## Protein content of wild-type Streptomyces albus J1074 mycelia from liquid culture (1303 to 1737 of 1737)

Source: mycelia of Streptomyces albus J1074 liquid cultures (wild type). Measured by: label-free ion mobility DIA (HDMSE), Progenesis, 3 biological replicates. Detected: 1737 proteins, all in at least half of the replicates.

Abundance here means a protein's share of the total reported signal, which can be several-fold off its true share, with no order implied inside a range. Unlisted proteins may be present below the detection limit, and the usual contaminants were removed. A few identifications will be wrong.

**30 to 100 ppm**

| Id | Protein |
| --- | --- |
| aroA |  |
| coaBC |  |
| cysC |  |
| dcm |  |
| def |  |
| galU |  |
| hisN |  |
| hutH |  |
| iolC |  |
| mtnA |  |
| rimI |  |
| rpmE |  |
| rpmJ |  |
| trmB |  |
| WP_003946499.1 | AMP-binding protein |
| WP_003946673.1 | 4'-phosphopantetheinyl transferase superfamily protein |
| WP_003946778.1 | beta-glucosidase |
| WP_003946841.1 | GntR family transcriptional regulator |
| WP_003946918.1 | hypothetical protein |
| WP_003946969.1 | RNA polymerase-binding protein RbpA |
| WP_003946971.1 | polyprenol monophosphomannose synthase |
| WP_003947106.1 | 1-acyl-sn-glycerol-3-phosphate acyltransferase |
| WP_003947119.1 | arginine repressor |
| WP_003947152.1 | PAS domain-containing protein |
| WP_003947167.1 | glutamine synthetase |
| WP_003947188.1 | cytochrome P450 |
| WP_003947238.1 | FadR family transcriptional regulator |
| WP_003947273.1 | homogentisate 1_2-dioxygenase |
| WP_003947424.1 | alkene reductase |
| WP_003947481.1 | dioxygenase |
| WP_003947606.1 | thiazole synthase |
| WP_003947649.1 | hypothetical protein |
| WP_003947687.1 | hypothetical protein |
| WP_003947938.1 | aminotransferase class V-fold PLP-dependent enzyme |
| WP_003947993.1 | DUF3097 domain-containing protein |
| WP_003948109.1 | acyl-CoA thioesterase |
| WP_003948122.1 | hypothetical protein |
| WP_003948190.1 | DUF4429 domain-containing protein |
| WP_003948271.1 | OmpA family protein |
| WP_003948360.1 | purine-nucleoside phosphorylase |
| WP_003948867.1 | sugar phosphate isomerase/epimerase |
| WP_003948884.1 | HAMP domain-containing histidine kinase |
| WP_003948915.1 | MbtH family protein |
| WP_003948931.1 | MFS transporter |
| WP_003949139.1 | DinB family protein |
| WP_003949313.1 | serine/threonine protein kinase |
| WP_003949330.1 | rhodanese-like domain-containing protein |
| WP_003949452.1 | ABC transporter ATP-binding protein |
| WP_003949572.1 | ATP/GTP-binding protein |
| WP_003949573.1 | hypothetical protein |
| WP_003949604.1 | DUF4034 domain-containing protein |
| WP_003949694.1 | S9 family peptidase |
| WP_003949755.1 | ABC transporter ATP-binding protein |
| WP_003949796.1 | 2-C-methyl-D-erythritol 4-phosphate cytidylyltransferase |
| WP_003949805.1 | HlyC/CorC family transporter |
| WP_003950061.1 | roadblock/LC7 domain-containing protein |
| WP_003950084.1 | SIS domain-containing protein |
| WP_003950167.1 | DUF4263 domain-containing protein |
| WP_003950255.1 | penicillin-binding protein |
| WP_003950258.1 | HAD family hydrolase |
| WP_003950426.1 | NDP-sugar synthase |
| WP_003950484.1 | serine/threonine protein kinase |
| WP_003950515.1 | dehydrogenase |
| WP_003950589.1 | hypothetical protein |
| WP_003950800.1 | CGNR zinc finger domain-containing protein |
| WP_003950806.1 | zinc-binding dehydrogenase |
| WP_003951041.1 | 3-isopropylmalate dehydrogenase |
| WP_003951158.1 | gamma-aminobutyraldehyde dehydrogenase |
| WP_003951227.1 | helix-turn-helix domain-containing protein |
| WP_003951335.1 | response regulator transcription factor |
| WP_003951492.1 | helix-turn-helix transcriptional regulator |
| WP_003951978.1 | sugar ABC transporter ATP-binding protein |
| WP_003952072.1 | hypothetical protein |
| WP_003952073.1 | enoyl-CoA hydratase |
| WP_003952180.1 | LLM class flavin-dependent oxidoreductase |
| WP_008406880.1 | hypothetical protein |
| WP_008407453.1 | response regulator transcription factor |
| WP_008408073.1 | PAS and helix-turn-helix domain-containing protein |
| WP_008408550.1 | TraR/DksA family transcriptional regulator |
| WP_008409171.1 | MinD/ParA family protein |
| WP_008409423.1 | Lrp/AsnC family transcriptional regulator |
| WP_008409794.1 | cysteine--tRNA ligase |
| WP_008411805.1 | hypothetical protein |
| WP_008413408.1 | iron-siderophore ABC transporter substrate-binding protein |
| WP_008414280.1 | hypothetical protein |
| WP_008415733.1 | PAS domain-containing protein |
| WP_008417459.1 | ArsA family ATPase |
| WP_008417688.1 | hypothetical protein |
| WP_010640555.1 | butyryl-CoA dehydrogenase |
| WP_010644928.1 | RNA degradosome polyphosphate kinase |
| WP_015506890.1 | hypothetical protein |
| WP_015507173.1 | FAD-binding protein |
| WP_015507324.1 | PQQ-binding-like beta-propeller repeat protein |
| WP_015507353.1 | HAD family hydrolase |
| WP_015507358.1 | helix-turn-helix domain-containing protein |
| WP_015507400.1 | DUF3291 domain-containing protein |
| WP_015507520.1 | ABC transporter ATP-binding protein |
| WP_015507640.1 | hypothetical protein |
| WP_015507716.1 | adenosine deaminase |
| WP_015507730.1 | class I SAM-dependent methyltransferase |
| WP_015507785.1 | GNAT family N-acetyltransferase |
| WP_015507929.1 | ABC transporter ATP-binding protein |
| WP_015508129.1 | sensor histidine kinase |
| WP_015508130.1 | cytochrome P450 |
| WP_015508191.1 | sensor histidine kinase |
| WP_015508328.1 | AMP-binding protein |
| WP_018470269.1 | Ser/Thr protein kinase |
| WP_030769295.1 | alpha/beta fold hydrolase |
| WP_031177666.1 | response regulator transcription factor |
| WP_037630013.1 | GNAT family N-acetyltransferase |
| WP_041826603.1 | DNA polymerase III subunit gamma and tau |

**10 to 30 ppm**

| Id | Protein name |
| --- | --- |
| bfr |  |
| dnaJ |  |
| fdhD |  |
| folK |  |
| hisI |  |
| hrcA |  |
| htpX |  |
| ilvE |  |
| ligA |  |
| lnt |  |
| metF |  |
| miaA |  |
| moaC |  |
| msrB |  |
| nrdR |  |
| nuoN |  |
| pgl |  |
| ppk2 |  |
| recG |  |
| rplU |  |
| rpsS |  |
| ruvA |  |
| ruvX |  |
| thiO |  |
| trpB |  |
| ureG |  |
| WP_003946806.1 | SAM-dependent methyltransferase |
| WP_003946834.1 | HlyC/CorC family transporter |
| WP_003946887.1 | Gfo/Idh/MocA family oxidoreductase |
| WP_003946972.1 | amidohydrolase |
| WP_003947022.1 | guanylate kinase |
| WP_003947050.1 | MBL fold metallo-hydrolase |
| WP_003947062.1 | YebC/PmpR family DNA-binding transcriptional regulator |
| WP_003947177.1 | siderophore-interacting protein |
| WP_003947200.1 | MFS transporter |
| WP_003947246.1 | glucose 1-dehydrogenase |
| WP_003947253.1 | TetR/AcrR family transcriptional regulator |
| WP_003947374.1 | FadR family transcriptional regulator |
| WP_003947470.1 | MBL fold metallo-hydrolase |
| WP_003947486.1 | helix-turn-helix domain-containing protein |
| WP_003947506.1 | branched-chain amino acid ABC transporter permease |
| WP_003947533.1 | prolipoprotein diacylglyceryl transferase |
| WP_003947568.1 | GNAT family N-acetyltransferase |
| WP_003947601.1 | thiamine phosphate synthase |
| WP_003947664.1 | hypothetical protein |
| WP_003947692.1 | RDD family protein |
| WP_003947766.1 | bifunctional DNA primase/polymerase |
| WP_003947811.1 | hypothetical protein |
| WP_003947901.1 | DNA primase |
| WP_003947981.1 | 1-aminocyclopropane-1-carboxylate deaminase |
| WP_003947983.1 | helix-turn-helix transcriptional regulator |
| WP_003948045.1 | hypothetical protein |
| WP_003948095.1 | hypothetical protein |
| WP_003948111.1 | Cys-Gln thioester bond-forming surface protein |
| WP_003948143.1 | heavy-metal-associated domain-containing protein |
| WP_003948153.1 | sodium:solute symporter |
| WP_003948187.1 | lysine N(6)-hydroxylase/L-ornithine N(5)-oxygenase family protein |
| WP_003948213.1 | hypothetical protein |
| WP_003948261.1 | isoprenyl transferase |
| WP_003948286.1 | AAA family ATPase |
| WP_003948300.1 | RidA family protein |
| WP_003948467.1 | hypothetical protein |
| WP_003948487.1 | glycine betaine/L-proline ABC transporter ATP-binding protein |
| WP_003948519.1 | hypothetical protein |
| WP_003948674.1 | SDR family oxidoreductase |
| WP_003948755.1 | hypothetical protein |
| WP_003948870.1 | hypothetical protein |
| WP_003949015.1 | glyoxalase |
| WP_003949028.1 | HAD family phosphatase |
| WP_003949078.1 | ABC transporter ATP-binding protein |
| WP_003949116.1 | NADP-specific glutamate dehydrogenase |
| WP_003949130.1 | metal-sensitive transcriptional regulator |
| WP_003949167.1 | response regulator transcription factor |
| WP_003949176.1 | aminotransferase class I/II-fold pyridoxal phosphate-dependent enzyme |
| WP_003949226.1 | PH domain-containing protein |
| WP_003949246.1 | dCTP deaminase |
| WP_003949255.1 | YdcF family protein |
| WP_003949256.1 | (Fe-S)-binding protein |
| WP_003949300.1 | redoxin domain-containing protein |
| WP_003949303.1 | hypothetical protein |
| WP_003949326.1 | TetR/AcrR family transcriptional regulator |
| WP_003949336.1 | DUF3662 domain-containing protein |
| WP_003949387.1 | hypothetical protein |
| WP_003949389.1 | hypothetical protein |
| WP_003949395.1 | penicillin-binding protein |
| WP_003949632.1 | ArsA family ATPase |
| WP_003949884.1 | anti-sigma regulatory factor |
| WP_003950002.1 | hypothetical protein |
| WP_003950030.1 | HAD-IC family P-type ATPase |
| WP_003950253.1 | YbaK/EbsC family protein |
| WP_003950266.1 | TatD family hydrolase |
| WP_003950270.1 | PQQ-binding-like beta-propeller repeat protein |
| WP_003950287.1 | aminoacyl-tRNA hydrolase |
| WP_003950351.1 | DUF501 domain-containing protein |
| WP_003950372.1 | hypothetical protein |
| WP_003950375.1 | hypothetical protein |
| WP_003950388.1 | ATP-binding protein |
| WP_003950443.1 | cation diffusion facilitator family transporter |
| WP_003950483.1 | serine/threonine protein kinase |
| WP_003950569.1 | ribonuclease PH |
| WP_003950645.1 | ABC transporter permease |
| WP_003950689.1 | Sec-independent protein translocase subunit TatB |
| WP_003951146.1 | maleylpyruvate isomerase family mycothiol-dependent enzyme |
| WP_003951198.1 | ABC transporter ATP-binding protein |
| WP_003951208.1 | 4-hydroxy-tetrahydrodipicolinate reductase |
| WP_003951270.1 | diaminopimelate epimerase |
| WP_003951293.1 | hypothetical protein |
| WP_003951341.1 | dUTP diphosphatase |
| WP_003951790.1 | Gfo/Idh/MocA family oxidoreductase |
| WP_003951794.1 | sugar ABC transporter ATP-binding protein |
| WP_003951909.1 | M55 family metallopeptidase |
| WP_003951918.1 | hypothetical protein |
| WP_003951925.1 | bifunctional phosphatase PAP2/diacylglycerol kinase family protein |
| WP_003951934.1 | hypothetical protein |
| WP_003951962.1 | Gfo/Idh/MocA family oxidoreductase |
| WP_003952013.1 | TetR/AcrR family transcriptional regulator |
| WP_003952271.1 | geranylgeranyl reductase family protein |
| WP_003952326.1 | DeoR/GlpR transcriptional regulator |
| WP_003961784.1 | hypothetical protein |
| WP_008404180.1 | amino acid ABC transporter permease |
| WP_008404303.1 | hypothetical protein |
| WP_008406848.1 | hypothetical protein |
| WP_008407028.1 | hypothetical protein |
| WP_008407389.1 | Lrp/AsnC family transcriptional regulator |
| WP_008409190.1 | transglycosylase SLT domain-containing protein |
| WP_008409639.1 | hypothetical protein |
| WP_008410156.1 | spermidine/putrescine ABC transporter substrate-binding protein |
| WP_008410488.1 | aldehyde dehydrogenase |
| WP_008410614.1 | phosphoribosylglycinamide formyltransferase |
| WP_008410671.1 | methionine synthase |
| WP_008414667.1 | AAA domain-containing protein |
| WP_008415470.1 | hypothetical protein |
| WP_008415521.1 | polyprenyl synthetase family protein |
| WP_008415709.1 | sigma-70 family RNA polymerase sigma factor |
| WP_008416200.1 | DEAD/DEAH box helicase |
| WP_010636635.1 | RNA methyltransferase |
| WP_010643610.1 | 2-C-methyl-D-erythritol 2_4-cyclodiphosphate synthase |
| WP_010644320.1 | LLM class flavin-dependent oxidoreductase |
| WP_010645123.1 | helix-turn-helix domain-containing protein |
| WP_015506687.1 | MOSC domain-containing protein |
| WP_015506722.1 | DUF2236 domain-containing protein |
| WP_015507017.1 | hypothetical protein |
| WP_015507265.1 | hypothetical protein |
| WP_015507281.1 | GNAT family N-acetyltransferase |
| WP_015507311.1 | ADP-ribosylglycohydrolase family protein |
| WP_015507342.1 | hypothetical protein |
| WP_015507493.1 | hypothetical protein |
| WP_015507527.1 | cystathionine gamma-lyase |
| WP_015507661.1 | non-ribosomal peptide synthetase |
| WP_015507712.1 | NADH-quinone oxidoreductase subunit B |
| WP_015507772.1 | VCBS repeat-containing protein |
| WP_015507804.1 | adenylate/guanylate cyclase domain-containing protein |
| WP_015507808.1 | DinB family protein |
| WP_015507815.1 | D-amino acid deaminase |
| WP_015507867.1 | RNA methyltransferase |
| WP_015507972.1 | SDR family oxidoreductase |
| WP_015507982.1 | bifunctional glutamine synthetase adenylyltransferase/glutamine synthetase-adenylyl-L-tyrosine phosphorylase |
| WP_015507985.1 | LacI family transcriptional regulator |
| WP_015508032.1 | histidinol-phosphate transaminase |
| WP_015508097.1 | hypothetical protein |
| WP_015508123.1 | AAA family ATPase |
| WP_015508234.1 | adenosylmethionine--8-amino-7-oxononanoate transaminase |
| WP_015508266.1 | extracellular solute-binding protein |
| WP_015508311.1 | ABC transporter ATP-binding protein |
| WP_030309815.1 | glutamate 5-kinase |
| WP_037629459.1 | membrane protein |
| WP_037629979.1 | helix-turn-helix domain-containing protein |
| WP_037630431.1 | aldo/keto reductase |
| WP_041826597.1 | hypothetical protein |
| WP_041826613.1 | cobyrinate a_c-diamide synthase |
| WP_051085208.1 | TIGR03618 family F420-dependent PPOX class oxidoreductase |
| WP_078485287.1 | phosphotransferase family protein |

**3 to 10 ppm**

| Id | Protein name |
| --- | --- |
| argB |  |
| cbiE |  |
| dnaA |  |
| ehuA |  |
| mnmA |  |
| murQ |  |
| nucS |  |
| nuoL |  |
| paaJ |  |
| phoU |  |
| thiD |  |
| WP_003946460.1 | DNA alkylation repair protein |
| WP_003946574.1 | acyl-CoA dehydrogenase |
| WP_003946763.1 | aldo/keto reductase |
| WP_003946868.1 | hypothetical protein |
| WP_003946949.1 | roadblock/LC7 domain-containing protein |
| WP_003946961.1 | ankyrin repeat domain-containing protein |
| WP_003947006.1 | transcriptional regulator |
| WP_003947038.1 | shikimate kinase |
| WP_003947095.1 | MetQ/NlpA family ABC transporter substrate-binding protein |
| WP_003947221.1 | PAC2 family protein |
| WP_003947228.1 | LLM class F420-dependent oxidoreductase |
| WP_003947229.1 | aldo/keto reductase |
| WP_003947495.1 | dephospho-CoA kinase |
| WP_003947570.1 | signal peptidase II |
| WP_003947590.1 | MoxR family ATPase |
| WP_003947634.1 | hypothetical protein |
| WP_003947785.1 | hypothetical protein |
| WP_003947808.1 | class I SAM-dependent methyltransferase |
| WP_003947926.1 | ROK family protein |
| WP_003948230.1 | ROK family protein |
| WP_003948312.1 | hypothetical protein |
| WP_003948395.1 | ABC transporter permease |
| WP_003948900.1 | threonine aldolase |
| WP_003948917.1 | ATP-binding cassette domain-containing protein |
| WP_003948936.1 | betaine/proline/choline family ABC transporter ATP-binding protein |
| WP_003948976.1 | GntR family transcriptional regulator |
| WP_003949091.1 | pyridoxal-phosphate dependent enzyme |
| WP_003949099.1 | hypothetical protein |
| WP_003949566.1 | SpoIIE family protein phosphatase |
| WP_003949639.1 | CoA pyrophosphatase |
| WP_003949668.1 | dTMP kinase |
| WP_003949876.1 | hypothetical protein |
| WP_003949892.1 | DUF4097 family beta strand repeat protein |
| WP_003950032.1 | NCS2 family permease |
| WP_003950050.1 | hypothetical protein |
| WP_003950281.1 | trans-aconitate 2-methyltransferase |
| WP_003950555.1 | nicotinamidase |
| WP_003950639.1 | SpoIIE family protein phosphatase |
| WP_003950742.1 | molybdenum cofactor biosynthesis protein MoaE |
| WP_003950759.1 | mycothiol system anti-sigma-R factor |
| WP_003950773.1 | glycoside hydrolase family 3 protein |
| WP_003950875.1 | hypothetical protein |
| WP_003951195.1 | bifunctional riboflavin kinase/FAD synthetase |
| WP_003951351.1 | TrkA family potassium uptake protein |
| WP_003951364.1 | response regulator transcription factor |
| WP_003951658.1 | deoxyribodipyrimidine photo-lyase |
| WP_003951980.1 | ribokinase |
| WP_003952075.1 | isopentenyl-diphosphate Delta-isomerase |
| WP_003952193.1 | TetR/AcrR family transcriptional regulator |
| WP_003952288.1 | glutamate racemase |
| WP_008403789.1 | DEDDh family exonuclease |
| WP_008404973.1 | phosphatase PAP2 family protein |
| WP_008406881.1 | serine/threonine protein kinase |
| WP_008407313.1 | hypothetical protein |
| WP_008408759.1 | MmcQ/YjbR family DNA-binding protein |
| WP_008408873.1 | hypothetical protein |
| WP_008409115.1 | Rieske (2Fe-2S) protein |
| WP_008409819.1 | NAD(P)/FAD-dependent oxidoreductase |
| WP_008412057.1 | flavin reductase |
| WP_008413322.1 | metallophosphoesterase |
| WP_008415836.1 | hypothetical protein |
| WP_010639430.1 | sugar O-acetyltransferase |
| WP_010644751.1 | regulatory protein |
| WP_015507172.1 | RDD family protein |
| WP_015507262.1 | alpha/beta hydrolase |
| WP_015507349.1 | futalosine hydrolase |
| WP_015507475.1 | SLATT domain-containing protein |
| WP_015507680.1 | HAD-IB family hydrolase |
| WP_015507820.1 | hypothetical protein |
| WP_015507862.1 | alcohol dehydrogenase catalytic domain-containing protein |
| WP_015507971.1 | PhzF family phenazine biosynthesis isomerase |
| WP_015507991.1 | TetR/AcrR family transcriptional regulator |
| WP_015508006.1 | NAD(P)-binding protein |
| WP_015508020.1 | oxidoreductase |
| WP_015508158.1 | anthranilate synthase |
| WP_015508175.1 | DinB family protein |
| WP_015508275.1 | stress protein |
| WP_018470624.1 | histidine kinase |
| WP_037629829.1 | alpha/beta hydrolase fold domain-containing protein |
| WP_037629906.1 | response regulator transcription factor |
| WP_106432099.1 | cold shock domain-containing protein |

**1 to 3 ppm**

| Id | Name |
| --- | --- |
| pheA |  |
| purS |  |
| rapZ |  |
| recR |  |
| rpmF |  |
| serB |  |
| WP_003946578.1 | alpha/beta fold hydrolase |
| WP_003946781.1 | sugar ABC transporter substrate-binding protein |
| WP_003947009.1 | alpha/beta fold hydrolase |
| WP_003947148.1 | hypothetical protein |
| WP_003947623.1 | hypothetical protein |
| WP_003947677.1 | GntR family transcriptional regulator |
| WP_003948279.1 | CpaF family protein |
| WP_003948545.1 | SDR family oxidoreductase |
| WP_003949052.1 | response regulator transcription factor |
| WP_003949179.1 | aldose 1-epimerase |
| WP_003949204.1 | LLM class F420-dependent oxidoreductase |
| WP_003949460.1 | copper chaperone PCu(A)C |
| WP_003949574.1 | hypothetical protein |
| WP_003949627.1 | metallophosphoesterase |
| WP_003950079.1 | TetR/AcrR family transcriptional regulator |
| WP_003950323.1 | ABC transporter permease |
| WP_003950412.1 | VWA domain-containing protein |
| WP_003950561.1 | M67 family metallopeptidase |
| WP_003950573.1 | thioredoxin-dependent thiol peroxidase |
| WP_003950674.1 | succinyl-diaminopimelate desuccinylase |
| WP_003951337.1 | DUF4193 domain-containing protein |
| WP_003951625.1 | ABC transporter ATP-binding protein |
| WP_003951850.1 | amino acid ABC transporter ATP-binding protein |
| WP_003952056.1 | MerR family transcriptional regulator |
| WP_003952165.1 | PPOX class F420-dependent oxidoreductase |
| WP_008405864.1 | sensor histidine kinase |
| WP_010636649.1 | glycine betaine/L-proline ABC transporter ATP-binding protein |
| WP_015507085.1 | TetR/AcrR family transcriptional regulator |
| WP_015507243.1 | class I SAM-dependent methyltransferase |
| WP_015507914.1 | hypothetical protein |
| WP_015508073.1 | cobalamin biosynthesis protein |
| WP_015508309.1 | acyl-CoA/acyl-ACP dehydrogenase |
| WP_026047963.1 | non-heme iron oxygenase ferredoxin subunit |
| WP_041826619.1 | spermidine synthase-like protein |
| WP_050777412.1 | GNAT family N-acetyltransferase |
| WP_086014561.1 | hypothetical protein |
| WP_093559366.1 | ABC transporter ATP-binding protein |

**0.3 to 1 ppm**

| Gene or accession | Description |
| --- | --- |
| egtD |  |
| selD |  |
| WP_003946626.1 | winged helix-turn-helix transcriptional regulator |
| WP_003948184.1 | hypothetical protein |
| WP_003949713.1 | RraA family protein |
| WP_003950181.1 | HNH endonuclease |
| WP_003950942.1 | C4-dicarboxylate transporter DctA |
| WP_003950990.1 | enhanced serine sensitivity protein SseB |
| WP_003951793.1 | ABC transporter permease |
| WP_008414815.1 | L_D-transpeptidase |
| WP_008415715.1 | multidrug MFS transporter |
| WP_015506976.1 | hypothetical protein |
| WP_015507115.1 | DUF4097 family beta strand repeat protein |
| yaaA |  |

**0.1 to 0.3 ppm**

| Gene or accession | Protein name |
| --- | --- |
| WP_003950705.1 | alpha/beta hydrolase |
| WP_003951472.1 | PaaI family thioesterase |
| WP_015507719.1 | hypothetical protein |